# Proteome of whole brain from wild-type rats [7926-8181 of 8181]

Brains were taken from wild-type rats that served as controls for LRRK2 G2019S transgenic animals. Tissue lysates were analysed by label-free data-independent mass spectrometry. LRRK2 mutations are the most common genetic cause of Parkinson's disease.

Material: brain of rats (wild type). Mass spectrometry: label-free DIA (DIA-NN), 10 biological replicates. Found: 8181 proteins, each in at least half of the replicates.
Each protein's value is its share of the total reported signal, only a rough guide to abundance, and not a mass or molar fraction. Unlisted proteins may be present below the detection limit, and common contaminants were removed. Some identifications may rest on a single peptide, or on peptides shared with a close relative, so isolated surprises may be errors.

7926. Obp2b [M0RDH1]  0.88 ppm, found in 7 of 10
7927. Map2k3 [B1H230]  0.88 ppm
7928. Slc5a5 [Q63008]  0.88 ppm, found in 6 of 10
7929. Edrf1 [A0A0G2K4K6]  0.87 ppm
7930. Prr12 [A0A0G2K5M6]  0.87 ppm, found in 9 of 10
7931. Spout1 [A0A0G2QC59]  0.87 ppm, found in 9 of 10
7932. Yipf6 [Q4QQU5]  0.87 ppm, found in 9 of 10
7933. Gmip [D3ZA46]  0.87 ppm, found in 9 of 10
7934. Trip10 [P97531]  0.87 ppm, found in 6 of 10
7935. Naalad2 [D4A2Y7]  0.87 ppm
7936. Tmem184c [Q810F5]  0.86 ppm
7937. Ugt1a6 [P08430]  0.86 ppm, found in 6 of 10
7938. Cyp4b1 [P15129]  0.86 ppm
7939. Surf6 [Q5BJZ4]  0.86 ppm
7940. Rnf149 [D3ZI66]  0.86 ppm, found in 7 of 10
7941. Tbl3 [Q5U2W5]  0.86 ppm, found in 6 of 10
7942. Asb13 [D3ZEJ6]  0.85 ppm
7943. Colec12 [Q4V885]  0.85 ppm, found in 8 of 10
7944. Alkbh8 [D3ZK29]  0.85 ppm
7945. Ak7 [A0A0G2JZ71]  0.85 ppm
7946. Tmem117 [F1LWX9]  0.85 ppm
7947. Kctd1 [Q8R4G8]  0.85 ppm, found in 8 of 10
7948. Gtf2h4 [Q6MG20]  0.85 ppm
7949. Fes [D4A584]  0.85 ppm, found in 9 of 10
7950. Cxcl14 [Q8K453]  0.85 ppm, found in 9 of 10
7951. Slc38a10 [E9PT23]  0.85 ppm, found in 8 of 10
7952. Rsbn1 [D4A1U7]  0.84 ppm
7953. Gjb2 [P21994]  0.84 ppm, found in 6 of 10
7954. Irs1 [P35570]  0.84 ppm
7955. Calcb [P10093]  0.84 ppm
7956. Cdr2 [Q4V7B9]  0.83 ppm
7957. Noc4l [Q5I0I8]  0.83 ppm
7958. Nsmaf [A0A0G2K4H2]  0.83 ppm
7959. RGD1560212 [A0JPQ5]  0.83 ppm, found in 7 of 10
7960. Sgce [Q6YAT4]  0.83 ppm
7961. Riok2 [Q5I0I1]  0.82 ppm, found in 9 of 10
7962. Hs6st1 [D4A6E6]  0.82 ppm
7963. Ttc21b [D4A333]  0.81 ppm
7964. Rnf44 [Q4V7B8]  0.8 ppm, found in 5 of 10
7965. Tmem175 [Q6AY05]  0.8 ppm, found in 7 of 10
7966. Ddx20 [F1MAM8]  0.8 ppm
7967. Ptov1 [Q5U2W6]  0.8 ppm
7968. Cntf [P20294]  0.8 ppm, found in 5 of 10
7969. Ngfr [P07174]  0.8 ppm
7970. Rnf180 [F1LRQ3]  0.8 ppm
7971. Abcc5 [Q9QYM0]  0.8 ppm, found in 9 of 10
7972. Serpina6 [P31211]  0.79 ppm, found in 9 of 10
7973. Arfrp1 [Q63055]  0.78 ppm, found in 9 of 10
7974. A0A0G2K7N0  0.78 ppm
7975. Tifa [Q5XIB9]  0.78 ppm, found in 9 of 10
7976. Inka2 [D4ACF3]  0.77 ppm
7977. Gimap8 [Q4KLG2]  0.77 ppm
7978. Clk4 [Q6AYK7]  0.77 ppm, found in 8 of 10
7979. Ca11 [Q811X3]  0.77 ppm, found in 7 of 10
7980. Zdhhc21 [Q2TGI9]  0.77 ppm, found in 9 of 10
7981. Zdhhc2 [Q9JKR5]  0.76 ppm, found in 7 of 10
7982. Ramp1 [Q9JJ74]  0.76 ppm, found in 7 of 10
7983. Mindy4 [D3ZJJ0]  0.76 ppm, found in 8 of 10
7984. Tbc1d14 [Q5CD77]  0.76 ppm, found in 9 of 10
7985. Hira [M0R4R2]  0.76 ppm
7986. Cwc22 [F1LY38]  0.76 ppm, found in 8 of 10
7987. Smad1 [P97588]  0.76 ppm, found in 8 of 10
7988. Cntnap3 [D4AA49]  0.76 ppm, found in 8 of 10
7989. Klc3 [Q68G30]  0.75 ppm, found in 5 of 10
7990. Fhdc1 [D3ZL83]  0.75 ppm, found in 7 of 10
7991. Dph6 [Q5M9F5]  0.75 ppm, found in 8 of 10
7992. Cfb [Q7TP05]  0.75 ppm, found in 9 of 10
7993. Zfp869 [D3ZKK4]  0.75 ppm, found in 8 of 10
7994. Tspan13 [Q5FVL6]  0.74 ppm, found in 8 of 10
7995. Cgn [D4A4X4]  0.74 ppm, found in 9 of 10
7996. Ehbp1l1 [A0A0G2K6R8]  0.74 ppm, found in 9 of 10
7997. Klhl5 [Q1EG90]  0.74 ppm, found in 8 of 10
7998. Ndst1 [Q02353]  0.74 ppm
7999. Reck [A0A0G2JZ40]  0.74 ppm
8000. Chuk [G3V926]  0.74 ppm, found in 8 of 10
8001. Zbtb47 [D3ZQI7]  0.73 ppm, found in 8 of 10
8002. Tlcd3b [B1WBX0]  0.73 ppm
8003. Mrs2 [Q9ET09]  0.73 ppm, found in 7 of 10
8004. Rnft2 [D3ZTN5]  0.73 ppm, found in 9 of 10
8005. Slc30a10 [D3ZJB7]  0.72 ppm, found in 9 of 10
8006. Dok7 [D3ZDW9]  0.72 ppm, found in 9 of 10
8007. Jmjd6 [Q6AYK2]  0.72 ppm, found in 8 of 10
8008. Micall2 [D3ZEN0]  0.72 ppm, found in 7 of 10
8009. Ccdc142 [A0A0G2KB94]  0.71 ppm, found in 7 of 10
8010. Adat3 [Q561R2]  0.71 ppm, found in 8 of 10
8011. Nol11 [A0A0G2K1A9]  0.71 ppm, found in 8 of 10
8012. Ints10 [A0A0G2K8E5]  0.71 ppm
8013. Ankrd11 [D3ZSU6]  0.71 ppm
8014. Rab3il1 [Q99NH3]  0.71 ppm, found in 6 of 10
8015. Rcan3 [F7ENE7]  0.7 ppm, found in 5 of 10
8016. Rrp1 [Q5M9F3]  0.7 ppm, found in 9 of 10
8017. Myo16 [Q9ERC1]  0.69 ppm
8018. Foxo3 [D3ZBQ1]  0.69 ppm, found in 6 of 10
8019. Slc9a3 [P26433]  0.68 ppm, found in 9 of 10
8020. Ints12 [Q68FR3]  0.68 ppm, found in 9 of 10
8021. Esrra [Q5QJV7]  0.68 ppm, found in 9 of 10
8022. Pde9a [Q8QZV1]  0.68 ppm
8023. Rhoq [Q9JJL4]  0.68 ppm, found in 9 of 10
8024. Rrad [G3V7K9]  0.67 ppm, found in 7 of 10
8025. Tfb2m [Q5U2T7]  0.67 ppm
8026. Srebf2 [Q3T1I5]  0.67 ppm, found in 8 of 10
8027. Spta1 [D4A678]  0.67 ppm, found in 9 of 10
8028. Slc35f6 [Q5RKH7]  0.67 ppm, found in 7 of 10
8029. Olfml3 [B0BNI5]  0.67 ppm, found in 6 of 10
8030. Pknox2 [A0A096MJK1]  0.67 ppm, found in 9 of 10
8031. Gucy1a1 [Q5U330]  0.66 ppm, found in 6 of 10
8032. Ppial4g [M0RCZ9]  0.66 ppm, found in 9 of 10
8033. Cdk12 [Q3MJK5]  0.65 ppm
8034. Tmem168 [Q5PQM0]  0.65 ppm
8035. Ap5s1 [A0A0G2K3F6]  0.64 ppm, found in 6 of 10
8036. Tarbp2 [Q3SWU0]  0.64 ppm, found in 9 of 10
8037. Suz12 [A0A0G2K2I0]  0.63 ppm
8038. Plxnb3 [D3ZLH5]  0.63 ppm, found in 6 of 10
8039. Ctag2l2 [M0R3X9]  0.62 ppm, found in 6 of 10
8040. Znf24 [Q7TNK3]  0.62 ppm, found in 7 of 10
8041. Pop4 [Q5M882]  0.62 ppm, found in 9 of 10
8042. Zcchc8 [D3ZUL8]  0.62 ppm
8043. Naa60 [Q3MHC1]  0.61 ppm, found in 7 of 10
8044. Mtmr14 [D3ZMA2]  0.61 ppm, found in 8 of 10
8045. Ceacam6 [Q6AYP8]  0.61 ppm, found in 5 of 10
8046. Wfdc1 [O70280]  0.6 ppm, found in 9 of 10
8047. Slain2 [G3V6A2]  0.6 ppm, found in 8 of 10
8048. Slc45a1 [Q8K4S3]  0.6 ppm, found in 7 of 10
8049. Rasgef1c [D3ZVN9]  0.6 ppm, found in 9 of 10
8050. Cep295 [A4L9P8]  0.6 ppm, found in 5 of 10
8051. Brat1 [D3ZSM9]  0.6 ppm
8052. Lnx2 [D3ZRH6]  0.59 ppm
8053. Tomm7 [D3ZMR1]  0.59 ppm, found in 8 of 10
8054. Mdm1 [Q5PQN4]  0.58 ppm, found in 9 of 10
8055. Armcx4 [D3ZV39]  0.58 ppm
8056. Sypl2 [D4A6M0]  0.57 ppm, found in 7 of 10
8057. Cdip1 [Q5U2U6]  0.57 ppm
8058. Dcaf5 [G3V6K4]  0.57 ppm, found in 9 of 10
8059. Mast2 [A0A0G2K212]  0.56 ppm, found in 7 of 10
8060. Bcl9 [D4A7D6]  0.56 ppm
8061. Rfx2 [B2GV50]  0.56 ppm, found in 8 of 10
8062. Cacul1 [Q5XI53]  0.56 ppm, found in 6 of 10
8063. Gdf11 [Q9Z217]  0.56 ppm, found in 9 of 10
8064. Hmbox1 [D3ZER1]  0.56 ppm, found in 5 of 10
8065. Tmem209 [Q68FR5]  0.55 ppm, found in 7 of 10
8066. Ptgs2 [P35355]  0.54 ppm, found in 8 of 10
8067. Vav2 [A0A0G2K9N2]  0.54 ppm, found in 9 of 10
8068. Tmtc1 [D4A2M3]  0.53 ppm, found in 8 of 10
8069. Anks3 [Q5M9H0]  0.53 ppm, found in 8 of 10
8070. Eif1a [Q6VV72]  0.52 ppm, found in 8 of 10
8071. Postn [A0A097BW25]  0.52 ppm, found in 5 of 10
8072. Lrrc41 [Q5M9H1]  0.52 ppm
8073. Vps54 [Q9JMK8]  0.52 ppm
8074. LOC100912537 [M0RB68]  0.52 ppm, found in 9 of 10
8075. Brpf1 [D4A411]  0.52 ppm, found in 9 of 10
8076. Fmnl3 [A0A0G2JXC2]  0.52 ppm, found in 8 of 10
8077. Pik3ap1 [A0A0G2K0I8]  0.52 ppm
8078. Erg [A0A0G2JWE9]  0.52 ppm
8079. Zfp787 [D3ZDN6]  0.52 ppm, found in 8 of 10
8080. Thra [P63059]  0.52 ppm, found in 8 of 10
8081. Heatr6 [A1EC95]  0.51 ppm
8082. Snx8 [D3ZUJ9]  0.5 ppm, found in 9 of 10
8083. Kif7 [D4A9P0]  0.5 ppm
8084. Nbr1 [Q501R9]  0.5 ppm, found in 8 of 10
8085. Hmces [Q5XIJ1]  0.5 ppm
8086. Mageb10 [A0A0G2K397]  0.49 ppm, found in 8 of 10
8087. Pnisr [F1MAQ8]  0.49 ppm
8088. Yae1 [D4AEK7]  0.49 ppm
8089. Tia1 [A0A0G2K1I8]  0.48 ppm, found in 8 of 10
8090. Sufu [Q4V8C6]  0.48 ppm, found in 6 of 10
8091. Mcl1 [Q9Z1P3]  0.48 ppm, found in 9 of 10
8092. Chrm4 [P08485]  0.47 ppm, found in 7 of 10
8093. Egflam [B4F785]  0.47 ppm, found in 8 of 10
8094. Idua [D3ZE16]  0.47 ppm, found in 6 of 10
8095. Cep120 [D4A3J3]  0.46 ppm
8096. Asb14 [P0C927]  0.46 ppm
8097. Tmco3 [D4A9M9]  0.46 ppm
8098. Inmt [D3ZNJ5]  0.45 ppm, found in 7 of 10
8099. Slc35f3 [M0RA35]  0.45 ppm, found in 8 of 10
8100. Actr5 [D3ZAQ1]  0.45 ppm, found in 8 of 10
8101. Noc3l [D4AB23]  0.44 ppm, found in 6 of 10
8102. Adgre1 [Q5Y4N8]  0.43 ppm, found in 9 of 10
8103. Ube2ql1 [D3ZXV0]  0.43 ppm
8104. Rfxap [Q4KM44]  0.42 ppm, found in 8 of 10
8105. Histone H3.1 (Q6LED0)  0.41 ppm, found in 7 of 10
8106. Pstpip2 [D3ZA66]  0.41 ppm
8107. Tut4 [A0A0G2JZ04]  0.41 ppm, found in 8 of 10
8108. Xk [Q5GH61]  0.41 ppm, found in 8 of 10
8109. Atg4a [M0R9G9]  0.4 ppm, found in 8 of 10
8110. Ddx59 [Q66HG7]  0.4 ppm
8111. Elovl1 [Q5U2Z8]  0.4 ppm, found in 8 of 10
8112. Ust [D3ZPB6]  0.4 ppm, found in 9 of 10
8113. B9d1 [P0C5J2]  0.39 ppm, found in 8 of 10
8114. Fam241a [D4A9Y2]  0.38 ppm
8115. Slco1a5 [O88397]  0.38 ppm, found in 9 of 10
8116. Rcor3 [B5DFE7]  0.38 ppm, found in 7 of 10
8117. Qpct [D4AC85]  0.37 ppm, found in 5 of 10
8118. Hs6st2 [D3ZEK5]  0.37 ppm
8119. Myh4 [Q29RW1]  0.37 ppm, found in 5 of 10
8120. Vangl1 [D3ZKC8]  0.36 ppm, found in 9 of 10
8121. Sh3bgr [D3ZU20]  0.36 ppm, found in 7 of 10
8122. Rtp2 [D3ZCW1]  0.35 ppm, found in 5 of 10
8123. Msh3 [F1LQM8]  0.35 ppm, found in 8 of 10
8124. Ero1b [A0A0G2KAP1]  0.35 ppm, found in 6 of 10
8125. Lrwd1 [A0A140UHX1]  0.35 ppm, found in 7 of 10
8126. Lrrc55 [Q4KLL3]  0.34 ppm, found in 8 of 10
8127. Tlcd3a [D3ZKW7]  0.34 ppm, found in 7 of 10
8128. Cyp27a1 [P17178]  0.33 ppm, found in 7 of 10
8129. Gramd2b [Q5FVG8]  0.33 ppm, found in 8 of 10
8130. Utp20 [F1LXT3]  0.33 ppm, found in 5 of 10
8131. Elovl2 [D4A612]  0.32 ppm, found in 9 of 10
8132. Pknox1 [Q5BJP1]  0.32 ppm, found in 9 of 10
8133. Nap1l3 [Q924R9]  0.32 ppm, found in 8 of 10
8134. Dlk1 [O70534]  0.32 ppm
8135. B3gat1 [O35789]  0.31 ppm, found in 6 of 10
8136. Etv6 [Q3KRD1]  0.31 ppm, found in 6 of 10
8137. Pwwp2a [B2RYP9]  0.28 ppm, found in 6 of 10
8138. Tnrc6a [A0A0G2JZJ3]  0.28 ppm, found in 8 of 10
8139. Hsd3b7 [O35048]  0.27 ppm, found in 6 of 10
8140. She [D4A529]  0.26 ppm
8141. Trim41 [F1LMK2]  0.26 ppm, found in 7 of 10
8142. Kansl3 [Q3KR73]  0.26 ppm, found in 7 of 10
8143. Chst2 [M0R868]  0.26 ppm, found in 9 of 10
8144. F1M8T5  0.25 ppm, found in 9 of 10
8145. Naglu [D3ZZL3]  0.25 ppm, found in 9 of 10
8146. Kctd9 [D3ZE91]  0.24 ppm, found in 7 of 10
8147. Nat2 [P50298]  0.24 ppm, found in 7 of 10
8148. Ptcd1 [A2VD13]  0.23 ppm
8149. Rhoj [Q5RJS2]  0.23 ppm, found in 5 of 10
8150. Galnt9 [D3ZQA1]  0.22 ppm, found in 7 of 10
8151. Nbl1 [Q06880]  0.22 ppm, found in 7 of 10
8152. Rilpl2 [Q6AYA0]  0.22 ppm, found in 6 of 10
8153. Znf740 [D4A538]  0.22 ppm, found in 7 of 10
8154. Toe1 [D4A5W0]  0.21 ppm, found in 7 of 10
8155. Ccdc8 [P62521]  0.2 ppm, found in 8 of 10
8156. Usp43 [D3ZED6]  0.2 ppm, found in 8 of 10
8157. Tnfaip2 [D3ZYQ3]  0.2 ppm, found in 5 of 10
8158. Slc25a21 [Q99JD3]  0.18 ppm, found in 5 of 10
8159. Cxxc5 [Q5XIQ3]  0.18 ppm, found in 7 of 10
8160. Tnrc6c [D3ZRA6]  0.18 ppm, found in 9 of 10
8161. Rybp [F1M771]  0.18 ppm, found in 6 of 10
8162. Mdn1 [A0A096MJ27]  0.17 ppm, found in 7 of 10
8163. Polg2 [D3ZYP7]  0.17 ppm, found in 6 of 10
8164. Mon1b [D4A0L1]  0.17 ppm, found in 5 of 10
8165. Psmg2 [D3ZAQ4]  0.15 ppm, found in 6 of 10
8166. Ocm [P02631]  0.14 ppm, found in 5 of 10
8167. Trdmt1 [Q4G073]  0.14 ppm, found in 5 of 10
8168. Jkamp [D3ZZT8]  0.14 ppm, found in 6 of 10
8169. Parvg [D3ZWK2]  0.14 ppm, found in 8 of 10
8170. Ttc21a [D3ZZJ4]  0.13 ppm, found in 6 of 10
8171. Csf1 [Q8JZQ0]  0.12 ppm, found in 8 of 10
8172. Pik3cd [D4A5Q1]  0.12 ppm, found in 6 of 10
8173. H6pd [D4A7D7]  0.12 ppm, found in 5 of 10
8174. Casp2 [P55215]  0.12 ppm, found in 7 of 10
8175. Malsu1 [D3ZZ37]  0.11 ppm, found in 6 of 10
8176. Brd8 [A0A0G2JWN9]  0.092 ppm, found in 5 of 10
8177. Atp7b [Q64535]  0.09 ppm, found in 7 of 10
8178. Ptchd1 [D3ZX73]  0.083 ppm, found in 5 of 10
8179. Taf6l [B5DF37]  0.077 ppm, found in 6 of 10
8180. Nom1 [M0R6J5]  0.076 ppm, found in 6 of 10
8181. Myo1g [A0A0G2K6E3]  0.055 ppm, found in 6 of 10